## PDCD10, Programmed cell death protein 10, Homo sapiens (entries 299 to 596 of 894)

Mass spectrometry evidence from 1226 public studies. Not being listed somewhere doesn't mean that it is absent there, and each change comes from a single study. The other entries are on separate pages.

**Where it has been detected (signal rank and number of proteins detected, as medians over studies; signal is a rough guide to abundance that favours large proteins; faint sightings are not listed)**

- SH-SY5Y cells [rank 1900 of 7500 (12 studies, middle half 1200 to 2300)]
- HCT116 cells [rank 1600 of 5400 (32 studies, middle half 1400 to 2000)]
- ES-2 cells [rank 1500 of 4800 (1 study)]
- peripheral blood AML blasts [rank 1600 of 5500 (1 study)]
- colon organoids [rank 1300 of 3300 (3 studies, 770 to 1500)]
- A549-ACE2 cells (Homo sapiens with Severe acute respiratory syndrome-related coronavirus) [rank 1700 of 5700 (1 study)]
- dermis [rank 1100 of 2500 (2 studies, 1000 to 1200)]
- prostate cancer cells [rank 2000 of 8400 (2 studies, 1400 to 2600)]
- NCI-H23 cells [rank 1600 of 5400 (2 studies, 1400 to 1800)]
- KBM-7 cells [rank 1900 of 7500 (1 study)]
- MOLT-16 cells [rank 1300 of 3400 (1 study)]
- ovarian tumor [rank 1900 of 7300 (3 studies, 1800 to 1900)]
- peripheral blood leukemia cells [rank 1700 of 5600 (3 studies, 1600 to 1900)]
- tonsil [rank 1600 of 5000 (1 study)]
- OCI-AML2 cells [rank 1600 of 5200 (2 studies, 1200 to 2000)]
- brain microvascular endothelial cells [rank 1600 of 5100 (4 studies, 1300 to 2000)]
- THP-1 cells (Homo sapiens with Mycobacterium marinum) [rank 1200 of 3100 (1 study)]
- GP2d cells [rank 1800 of 6200 (1 study)]
- AML cells [rank 1700 of 5800 (4 studies, 1100 to 2200)]
- adipose tissue mast cells [rank 1200 of 3000 (1 study)]
- NB4 cells [rank 1700 of 6000 (1 study)]
- Patu-T cells [rank 1200 of 2800 (1 study)]
- pancreatic cancer cells [rank 1800 of 6300 (3 studies, 1200 to 1900)]
- skin mast cells [rank 1200 of 2900 (1 study)]
- embryonic stem cells [rank 1900 of 7100 (6 studies, 1200 to 2700)]
- temporal cortex [rank 1600 of 4800 (2 studies, 1300 to 1800)]
- cultured adipocytes [rank 1800 of 6000 (1 study)]
- RS4;11 cells [rank 1700 of 5800 (1 study)]
- skin [rank 1400 of 3700 (7 studies, 960 to 2400)]
- bronchial epithelial cells [rank 1400 of 3700 (3 studies, 790 to 1400)]
- dermal lymphatic endothelial cells [rank 1600 of 4600 (1 study)]
- dermal fibroblasts [rank 1600 of 5000 (9 studies, middle half 1400 to 1800)]
- pericytes (Homo sapiens with Human immunodeficiency virus 1 with Severe acute respiratory syndrome coronavirus 2) [rank 1800 of 6500 (1 study)]
- coronary artery endothelial cells [rank 1400 of 3900 (4 studies, 810 to 2200)]
- placenta [rank 910 of 1600 (3 studies, 840 to 1400)]
- gastric tumor tissue [rank 880 of 1500 (1 study)]
- neural progenitor cells [rank 1900 of 6500 (4 studies, 1300 to 3000)]
- heart [rank 1500 of 4200 (3 studies, 650 to 2300)]
- infected red blood cells (Plasmodium falciparum with Homo sapiens) [rank 1000 of 1900 (1 study)]
- A549 cells [rank 1800 of 6300 (26 studies, middle half 1200 to 2400)]
- iPSC-derived cardiac cells [rank 1900 of 6800 (1 study)]
- U937 cells [rank 1800 of 5800 (5 studies, 1400 to 1900)]
- SK-MEL-28 cells [rank 1900 of 7000 (2 studies, 1800 to 2100)]
- ML-2 cells [rank 1800 of 5800 (1 study)]
- myotubes [rank 1600 of 4800 (1 study)]
- Caki-1 cells [rank 1200 of 2800 (2 studies, 1100 to 1300)]
- WaGa cells (Homo sapiens with Merkel cell polyomavirus) [rank 1500 of 4200 (1 study)]
- NIH:OVCAR-3 cells [rank 1600 of 4900 (1 study)]
- bone marrow mesenchymal progenitor cells [rank 1400 of 3500 (1 study)]
- HFF-1 cells (Homo sapiens with Human betaherpesvirus 5) [rank 1600 of 5100 (1 study)]
- astrocytes [rank 1600 of 4800 (2 studies, 960 to 2300)]
- head and neck squamous cell carcinoma tumor [rank 2200 of 9200 (1 study)]
- LS174T cells [rank 1600 of 4700 (2 studies)]
- ALL-SIL cells [rank 1300 of 3300 (1 study)]
- tumor interstitial fluid [rank 1100 of 2200 (1 study)]
- umbilical vein endothelial cells [rank 1700 of 5600 (4 studies, 1100 to 2000)]
- colorectal tumor [rank 1500 of 4000 (5 studies, 1300 to 2300)]
- 22Rv1 cells [rank 1700 of 5600 (6 studies, 560 to 2000)]
- drain fluid [rank 900 of 1500 (1 study)]
- SIG-M5 cells [rank 1800 of 5800 (1 study)]
- podocytes [rank 1200 of 2700 (2 studies, 1100 to 1300)]
- SCC61 cells [rank 1300 of 3300 (1 study)]
- WI-38 cells [rank 1200 of 2500 (1 study)]
- circulating osteoprogenitor cells [rank 1300 of 2900 (1 study)]
- A549 cells (Homo sapiens with Simian adenovirus Y25 with Severe acute respiratory syndrome coronavirus 2) [rank 1900 of 6400 (1 study)]
- C1R cells [rank 1100 of 2200 (1 study)]
- iPSC-derived myoblasts [rank 1800 of 5700 (1 study)]
- Huh1 cells [rank 1800 of 5900 (2 studies, 1400 to 2200)]
- OCI-AML3 cells [rank 1600 of 4300 (3 studies, 1000 to 2100)]
- amniotic fluid cells [rank 990 of 1800 (3 studies, 370 to 1500)]
- pericytes (Homo sapiens with Severe acute respiratory syndrome coronavirus 2) [rank 1900 of 6500 (1 study)]
- T47D cells [rank 1500 of 4300 (8 studies, middle half 1300 to 1700)]
- bronchoalveolar lavage fluid [rank 1600 of 4600 (1 study)]
- cultured cancer cells [rank 2200 of 8300 (1 study)]
- OCI-AML5 cells [rank 1800 of 5900 (1 study)]
- breast tumor [rank 1600 of 4400 (6 studies, 530 to 3100)]
- NCI-H929 cells [rank 2200 of 8500 (1 study)]
- EOL-1 cells [rank 1800 of 5900 (1 study)]
- HPAF-II cells [rank 1500 of 3800 (2 studies, 1300 to 1700)]
- hTERT RPE-1 cells [rank 2000 of 7100 (3 studies, 1600 to 2700)]
- THP-1 cells (Homo sapiens with Semliki Forest virus) [rank 1700 of 4900 (1 study)]
- RD cells [rank 2100 of 7700 (2 studies, 1300 to 2900)]
- neuroepithelial stem cells [rank 1400 of 3200 (1 study)]
- glioma stem cells [rank 2000 of 7000 (3 studies, 1800 to 2800)]
- ABC-1 cells [rank 1400 of 3300 (1 study)]
- MUTZ-3 cells [rank 1600 of 4200 (1 study)]
- iPS cells [rank 1400 of 3400 (5 studies, 880 to 1700)]
- DLD-1 cells [rank 1600 of 4200 (8 studies, middle half 1400 to 1700)]
- pancreatic tumor [rank 1700 of 5100 (4 studies, 1300 to 2300)]
- valve interstitial cells [rank 2100 of 7600 (1 study)]
- U-87 MG cells [rank 1700 of 5200 (4 studies, 1300 to 1800)]
- trophectoderm stem cells [rank 1300 of 3000 (1 study)]
- pancreatic duct-like organoids [rank 1700 of 5200 (2 studies, 1300 to 2200)]
- MDA-MB-231-LM2 cells [rank 1800 of 5600 (1 study)]
- iPSC-derived cardiomyocytes [rank 1700 of 4600 (8 studies, middle half 1400 to 1900)]
- RPE1 cells [rank 1500 of 3800 (4 studies, 1300 to 2700)]
- PEER cells [rank 1400 of 3400 (1 study)]
- exocrine pancreas parenchyma [rank 1200 of 2500 (1 study)]
- small airway [rank 1300 of 2600 (1 study)]
- Ishikawa cells [rank 1800 of 5400 (2 studies, 1500 to 2100)]
- naive pluripotent stem cells [rank 1600 of 4300 (1 study)]
- lung tumor [rank 1700 of 4700 (5 studies, 1500 to 2600)]
- Panc 10.05 cells [rank 1800 of 5500 (1 study)]
- A549 cells (Homo sapiens with Influenza B virus) [rank 1800 of 5300 (1 study)]
- CuFi-5 cells [rank 1500 of 3700 (1 study)]
- bladder cancer cell lines [rank 1700 of 4900 (1 study)]
- THP-1 macrophages [rank 1700 of 4900 (7 studies, 1300 to 4300)]
- iPSC-derived midbrain dopaminergic neurons [rank 2000 of 6800 (2 studies, 1500 to 2600)]
- MDA-MB-231 cells [rank 1700 of 4900 (28 studies, middle half 1400 to 1900)]
- HD-MB03 cells [rank 1600 of 4300 (2 studies, 1100 to 2100)]
- brainstem [rank 1600 of 4000 (1 study)]
- HCA2 fibroblasts [rank 1100 of 2000 (1 study)]
- lymphoblastoid cells [rank 1500 of 3600 (2 studies)]
- Kasumi-1 cells [rank 1700 of 4500 (3 studies, 1600 to 1700)]
- Mast97 cells [rank 2300 of 8700 (1 study)]
- urothelial tumor cells [rank 1500 of 3700 (1 study)]
- interventricular septum [rank 1900 of 5400 (1 study)]
- colon cancer cells [rank 2000 of 6100 (1 study)]
- Caki-2 cells [rank 1400 of 3300 (1 study)]
- olfactory mucosa [rank 1400 of 3300 (1 study)]
- hepatic stellate cells [rank 2000 of 6400 (1 study)]
- GSC456 glioblastoma stem cells [rank 2100 of 7000 (1 study)]
- CD8+ T cell clones [rank 1300 of 2800 (1 study)]
- alveolar type 2 epithelial cells [rank 1300 of 2600 (1 study)]
- Huh7 cells [rank 2100 of 7300 (10 studies, middle half 1500 to 2600)]
- mammary epithelial and breast cancer cell lines [rank 1700 of 4300 (1 study)]
- skin fibroblasts [rank 1600 of 4100 (8 studies, middle half 1200 to 1800)]
- JSQ-3 cells [rank 1400 of 3300 (1 study)]
- HFF-1 cells (Homo sapiens with Monkeypox virus) [rank 1400 of 3000 (1 study)]
- pancreatic β-like cell spheroids [rank 1200 of 2400 (1 study)]
- colorectal cancer organoids [rank 2000 of 6200 (3 studies, 1700 to 2100)]
- glioblastoma cells [rank 2100 of 6800 (4 studies, 1200 to 3000)]
- SK-N-BE(2) cells [rank 2000 of 6600 (2 studies, 1000 to 3100)]
- thoracic aorta [rank 2100 of 6800 (1 study)]
- gastric cancer cell lines [rank 2200 of 7500 (1 study)]
- NUGC-4 cells [rank 1200 of 2300 (1 study)]
- lentoid bodies [rank 2400 of 8700 (1 study)]
- melanoma tumor [rank 1300 of 2700 (1 study)]
- peripheral blood leukocytes [rank 1600 of 4100 (1 study)]
- liver sinusoidal endothelial cells [rank 2100 of 6800 (1 study)]
- JeKo-1 cells [rank 1900 of 5500 (1 study)]
- stem cell-derived cardiomyocyte aggregates [rank 1600 of 4000 (1 study)]
- iPSC-derived podocytes [rank 1500 of 3400 (1 study)]
- epithelium overlying fibroblastic foci [rank 1300 of 2500 (1 study)]
- cancer-associated fibroblasts [rank 2100 of 6700 (2 studies, 1600 to 2700)]
- KARPAS-45 cells [rank 1500 of 3400 (1 study)]
- MO3.13 cells [rank 1300 of 2600 (2 studies, 700 to 1900)]
- thrombus [rank 1200 of 2300 (1 study)]
- lung [rank 1800 of 4700 (7 studies, 1400 to 2100)]
- thyroid gland [rank 1700 of 4100 (2 studies, 1400 to 2000)]
- HPDE cells [rank 1300 of 2500 (1 study)]
- CD34+ bone marrow cells [rank 1700 of 4100 (1 study)]
- BT-549 cells [rank 2000 of 5900 (4 studies, 1400 to 3800)]
- MKL-1 cells (Homo sapiens with Merkel cell polyomavirus) [rank 1600 of 3900 (1 study)]
- NCI-H2030 cells [rank 2000 of 5600 (2 studies, 1400 to 2600)]
- aortic valve [rank 1600 of 3800 (1 study)]
- astrocytes (Homo sapiens with Severe acute respiratory syndrome coronavirus 2) [rank 2000 of 5600 (1 study)]
- substantia nigra [rank 1900 of 5200 (1 study)]
- CHLA-266 cells [rank 1400 of 2700 (1 study)]
- GAMG cells [rank 2200 of 7000 (2 studies, 1500 to 2900)]
- WPMY-1 cells [rank 1500 of 3100 (1 study)]
- EBC-1 cells [rank 1900 of 5000 (2 studies, 1800 to 1900)]
- NCI-H1568 cells [rank 2200 of 7200 (1 study)]
- meninges [rank 1500 of 3100 (1 study)]
- PLB-985 cells [rank 2000 of 5900 (1 study)]
- intrahepatic cholangiocarcinoma cell lines [rank 1400 of 2700 (1 study)]
- low-density neutrophils [rank 1500 of 3200 (1 study)]
- U2OS cells [rank 2000 of 6000 (14 studies, middle half 1700 to 2800)]
- pancreatic stellate cells [rank 1700 of 4200 (1 study)]
- neuroblastoma cells [rank 1400 of 2700 (2 studies, 1100 to 1700)]
- urine [rank 1300 of 2200 (5 studies, 380 to 1800)]
- BE(2)-C cells [rank 2300 of 7400 (1 study)]
- ACHN cells [rank 1600 of 3400 (1 study)]
- Burkitt lymphoma tumor [rank 1900 of 4900 (1 study)]
- ileum [rank 1600 of 3500 (1 study)]
- HepG2 cells [rank 2100 of 6000 (20 studies, middle half 1600 to 2400)]
- Huh7 cells (Homo sapiens with SARS coronavirus) [rank 2200 of 6500 (1 study)]
- SUM159PT cells [rank 2000 of 5600 (5 studies, 840 to 2500)]
- ERα-CALUX cells [rank 1900 of 4700 (1 study)]
- synovial fibroblasts [rank 1700 of 4100 (2 studies, 840 to 2600)]
- carotid atherosclerotic plaque [rank 1800 of 4400 (1 study)]
- A673 cells [rank 2100 of 5900 (2 studies, 2000 to 2100)]
- kidney [rank 1700 of 3900 (5 studies, 950 to 2200)]
- cardiac endothelial cells [rank 2500 of 8400 (1 study)]
- SW1990 cells [rank 2300 of 7000 (1 study)]
- PeTa cells [rank 1600 of 3700 (1 study)]
- oral squamous cell carcinoma [rank 1800 of 4600 (1 study)]
- honeycomb cyst airway [rank 1600 of 3500 (1 study)]
- infrarenal aorta [rank 1300 of 2300 (1 study)]
- astrocytes (Homo sapiens with Human immunodeficiency virus 1 with Severe acute respiratory syndrome coronavirus 2) [rank 2000 of 5600 (1 study)]
- Ewing sarcoma xenograft tumors (Homo sapiens with Mus musculus) [rank 2000 of 5600 (1 study)]
- umbilical cord blood [rank 1300 of 2200 (1 study)]
- NALM-6 cells [rank 2500 of 8100 (1 study)]
- colon [rank 1800 of 4400 (6 studies, 840 to 2900)]
- NB1 cells [rank 2500 of 8300 (2 studies, 1500 to 3600)]
- skin tumor [rank 2200 of 6500 (1 study)]
- anterior lens capsule [rank 2000 of 5500 (1 study)]
- frontal cortex [rank 1800 of 4100 (3 studies, 1200 to 2300)]
- BeWo b30 cells [rank 1800 of 4000 (1 study)]
- brain endothelial cells [rank 2600 of 8500 (1 study)]
- luminal progenitor cells [rank 2100 of 5800 (1 study)]
- SK-N-BE(2)-C cells [rank 1900 of 4700 (1 study)]
- NT2-D1 cells [rank 1900 of 4800 (1 study)]
- bone marrow stromal stem cells [rank 1700 of 3700 (1 study)]
- LNCaP cells [rank 2200 of 6100 (6 studies, 1900 to 3700)]
- SUP-T1 cells [rank 1500 of 2700 (2 studies, 880 to 2000)]
- KGN cells [rank 1800 of 4100 (3 studies, 1700 to 1800)]
- HFFF-TERT fibroblasts (Homo sapiens with Vaccinia virus) [rank 2300 of 6900 (2 studies, 1600 to 3100)]
- blood outgrowth endothelial cells [rank 2600 of 8300 (1 study)]
- RKO cells [rank 2100 of 5600 (8 studies, middle half 1300 to 2500)]
- esophageal epithelium [rank 1400 of 2500 (1 study)]
- RPTEC/TERT1 cells [rank 1600 of 3300 (2 studies, 1500 to 1800)]
- glioblastoma stem cells [rank 1600 of 3400 (1 study)]
- bone marrow mesenchymal stromal cells [rank 2000 of 4800 (2 studies, 1600 to 2400)]
- HFFF2 cells (Homo sapiens with Human betaherpesvirus 5) [rank 2300 of 6800 (1 study)]
- aortic smooth muscle cells [rank 2100 of 5300 (1 study)]
- SW48 cells [rank 1600 of 3400 (1 study)]
- cartilage chondrocytes [rank 1600 of 3100 (1 study)]
- cardiac organoids [rank 2100 of 5200 (2 studies, 2000 to 2100)]
- bone marrow leukemic blasts [rank 1300 of 2200 (1 study)]
- thymus [rank 1600 of 3100 (1 study)]
- temporal artery [rank 1800 of 4200 (1 study)]
- olfactory bulb [rank 1600 of 3300 (1 study)]
- SUIT-2 cells [rank 1400 of 2300 (2 studies, 1300 to 1500)]
- myocardium [rank 2200 of 6000 (1 study)]
- T2 cells [rank 2000 of 4700 (1 study)]
- sensorimotor cortex [rank 1600 of 3200 (1 study)]
- coronary artery smooth muscle cells [rank 1700 of 3600 (2 studies, 1700 to 1800)]
- PL45 cells [rank 1400 of 2500 (1 study)]
- ovarian clear cell carcinoma cells [rank 2200 of 6100 (1 study)]
- middle temporal gyrus [rank 1600 of 3200 (1 study)]
- HFFF-TERT fibroblasts [rank 2400 of 6900 (2 studies, 1600 to 3200)]
- myoblasts [rank 1700 of 3400 (1 study)]
- urothelial tumoroids [rank 1800 of 3800 (1 study)]
- lung endothelial cells [rank 2700 of 8500 (1 study)]
- fibroblastic foci [rank 1300 of 2000 (2 studies, 840 to 1700)]
- pericytes [rank 2300 of 6500 (1 study)]
- Tig120 fibroblasts [rank 1700 of 3500 (1 study)]
- OE33 cells [rank 1900 of 4600 (2 studies, 1900 to 2000)]
- CFPAC-1 cells [rank 1300 of 2100 (1 study)]
- aortic endothelial cells [rank 2300 of 6100 (2 studies, 1800 to 2700)]
- iPSC-derived cortical neurons [rank 2100 of 5500 (2 studies, 1200 to 3100)]
- cerebral cortex [rank 2200 of 5500 (4 studies, 1900 to 4200)]
- Ewing sarcoma cells [rank 2500 of 7300 (1 study)]
- H4 cells [rank 2100 of 5100 (1 study)]
- ARPE-19 cells [rank 2400 of 6600 (2 studies, 1400 to 3300)]
- SNU-423 cells [rank 2400 of 6600 (1 study)]
- pancreatic stroma [rank 1300 of 2000 (1 study)]
- myoblasts (Homo sapiens with Zika virus) [rank 1700 of 3300 (1 study)]
- kidney endothelial cells [rank 2700 of 8500 (1 study)]
- cerebral organoids [rank 2300 of 6100 (7 studies, 1400 to 4100)]
- MRC-5 cells [rank 2000 of 4700 (2 studies, 1100 to 3000)]
- CD34+ hematopoietic stem/progenitor cells [rank 2400 of 7000 (1 study)]
- HPAC cells [rank 1400 of 2400 (3 studies, 1300 to 1600)]
- synovial membrane [rank 2400 of 7000 (1 study)]
- SeAx cells [rank 1700 of 3500 (1 study)]
- kidney organoids [rank 1800 of 3800 (2 studies, 1600 to 2100)]
- Huh-7 Lunet cells [rank 1500 of 2700 (1 study)]
- triple-negative breast cancer cells [rank 1400 of 2300 (1 study)]
- HFFF2 cells [rank 2400 of 6700 (1 study)]
- intermediate monocytes [rank 1900 of 4100 (1 study)]
- PSN1 cells [rank 2800 of 8900 (1 study)]
- adipose-derived stem cells [rank 1700 of 3100 (1 study)]
- ECRF24 cells [rank 1700 of 3300 (1 study)]
- urothelial cells [rank 2600 of 7500 (1 study)]
- iPSC-derived midbrain progenitor cells [rank 2400 of 6700 (1 study)]
- Hep3B2.1-7 cells [rank 2400 of 6600 (1 study)]
- SK-BR-3 cells [rank 2300 of 5700 (2 studies, 1800 to 2700)]
- hTERT-BJ-5ta fibroblasts [rank 1400 of 2300 (1 study)]
- kidney tubulointerstitium [rank 2500 of 6800 (1 study)]
- liver endothelial cells [rank 2800 of 8400 (1 study)]
- low-grade serous ovarian carcinoma cell lines [rank 2200 of 5500 (1 study)]
- dental pulp stem cells [rank 2000 of 4400 (1 study)]
- Hs 766T cells [rank 1500 of 2400 (2 studies, 1300 to 1700)]
- BT40 cells [rank 2100 of 4600 (1 study)]
- BxPC-3 cells [rank 1800 of 3300 (3 studies, 1100 to 2000)]
- induced neurons [rank 2500 of 6700 (4 studies, 1400 to 3700)]
- urothelial cells (Homo sapiens with BK polyomavirus) [rank 2700 of 7500 (1 study)]
- MKN cells [rank 1400 of 2200 (1 study)]
- A549-hACE2 cells [rank 2500 of 6700 (1 study)]
- fibroblasts (Homo sapiens with Murine respirovirus) [rank 2600 of 7300 (1 study)]
- nasal mucosa [rank 1900 of 4000 (1 study)]
- Huh7 xenograft tumor (Homo sapiens with Mus musculus) [rank 2000 of 4400 (1 study)]
- A-498 cells [rank 2300 of 5300 (2 studies, 1600 to 2900)]
- A549-hACE2 cells (Homo sapiens with Severe acute respiratory syndrome coronavirus 2) [rank 2500 of 6700 (1 study)]
- iPSC-derived retinal pigment epithelium [rank 2700 of 7600 (1 study)]
- fibroblasts (Homo sapiens with human cytomegalovirus) [rank 2500 of 6600 (1 study)]
- NUGC cells [rank 1500 of 2200 (1 study)]
- adipocytes [rank 1900 of 3700 (2 studies)]
- differentiated neurons [rank 1800 of 3200 (1 study)]
- LN-18 cells [rank 1500 of 2300 (1 study)]
- MAST109 cells [rank 2900 of 8700 (1 study)]
- breast [rank 2500 of 6600 (2 studies, 1900 to 3200)]
- femoral artery [rank 1900 of 3600 (1 study)]
- brainstem organoids [rank 1700 of 3000 (1 study)]
- HGEK-16 gingival keratinocytes (Homo sapiens with Aggregatibacter actinomycetemcomitans) [rank 1800 of 3300 (1 study)]
- Flp-In T-REx 293 cells [rank 2900 of 8300 (1 study)]
- mitral valve [rank 1700 of 3000 (1 study)]